Early change in plasma polar metabolites after 4 hours of low-dose glucagon infusion in adults with overweight or obesity

Healthy adults with overweight or obesity began a continuous intravenous glucagon infusion at 12.5 ng/kg/min, ramped up over the first 4 hours. Plasma drawn at 4 hours is compared with plasma from 30 minutes before the start. Glucagon stimulates hepatic glucose output and the liver's uptake and breakdown of amino acids. The 4-hour sample was not taken in the overnight-fasted state, unlike the baseline.

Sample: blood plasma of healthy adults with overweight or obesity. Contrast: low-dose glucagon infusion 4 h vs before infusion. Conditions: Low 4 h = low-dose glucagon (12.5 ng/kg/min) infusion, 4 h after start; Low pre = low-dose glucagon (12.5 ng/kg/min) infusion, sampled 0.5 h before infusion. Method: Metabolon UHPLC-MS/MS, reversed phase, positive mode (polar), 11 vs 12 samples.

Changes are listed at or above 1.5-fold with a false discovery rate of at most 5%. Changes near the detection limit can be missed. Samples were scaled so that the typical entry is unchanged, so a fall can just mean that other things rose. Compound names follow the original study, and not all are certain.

Of 171 compounds compared, 3 were higher and 6 lower in “Low 4 h” than in “Low pre”.

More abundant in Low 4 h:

| Metabolite | Fold | q |
| --- | --- | --- |
| N4-Acetylcytidine | 1.8× | 0.03 |
| Urocanic acid | 1.7× | 0.005 |
| Formiminoglutamic acid | 1.6× | 0.01 |

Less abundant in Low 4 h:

| Metabolite | Fold | q |
| --- | --- | --- |
| gamma-Glutamylcitrulline (tentative) | 1.7× | 0.002 |
| gamma-Glutamyl-epsilon-lysine | 1.6× | 0.002 |
| gamma-Glutamylmethionine | 1.6× | 9e-05 |
| gamma-Glutamyllysine | 1.6× | 0.007 |
| CAR 6:0 | 1.6× | 0.01 |
| gamma-Glutamylthreonine | 1.6× | 0.01 |

Several gamma-glutamyl dipeptides fall together, consistent with lower circulating amino acids. Urocanic acid and formiminoglutamic acid, two intermediates of histidine breakdown toward glutamate, rise. The difference in fasting state is a caveat, although placebo samples at the same time point do not show this pattern.